# Bacteroides thetaiotaomicron BT_0504 – TonB-dependent outer membrane receptor [Q8AAG1]

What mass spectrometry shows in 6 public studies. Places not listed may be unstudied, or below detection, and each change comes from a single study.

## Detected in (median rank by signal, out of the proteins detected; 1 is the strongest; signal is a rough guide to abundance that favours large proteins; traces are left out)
- cultured cells  #790 of 1900 (4 studies, 170 to 1300)
- cultured cells (Bacteroides thetaiotaomicron with Agathobacter rectalis)  #1300 of 2000 (1 study)

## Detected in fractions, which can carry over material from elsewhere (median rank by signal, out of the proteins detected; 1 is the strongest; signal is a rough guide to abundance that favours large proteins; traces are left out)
- cultured cells, membranes  #10 of 3200 (1 study)

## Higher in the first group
- outer membrane vesicles from cultures of Bacteroides thetaiotaomicron VPI-5482 | glucose-6-phosphate dehydrogenase (BT1221) deletion vs wild type | 8x (n=5)
- whole cells of Bacteroides thetaiotaomicron VPI-5482 | BT1221 (G6PDH) deletion vs wild type | 1.7x (n=6)

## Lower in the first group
- Bacteroides thetaiotaomicron grown anaerobically in mGAM medium | co-culture with Agathobacter rectalis vs mono-culture | 2.2x (n=4)